BCL2L13 (Uncharacterized protein), Cavia porcellus [A0A286X941]

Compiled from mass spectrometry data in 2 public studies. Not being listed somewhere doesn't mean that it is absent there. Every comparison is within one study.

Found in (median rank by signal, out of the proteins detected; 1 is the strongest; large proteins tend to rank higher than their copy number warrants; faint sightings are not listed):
• choroid	no. 2900 of 6700 (1 study)
• retina	no. 2900 of 6600 (1 study)
• sclera	no. 2800 of 6100 (1 study)

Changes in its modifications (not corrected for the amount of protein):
• S416 phosphorylation (XP_003461809.2): aortic constriction plus isoproterenol heart failure vs sham control [left ventricle free wall of guinea pig hearts]: 1.6-fold higher (n=4)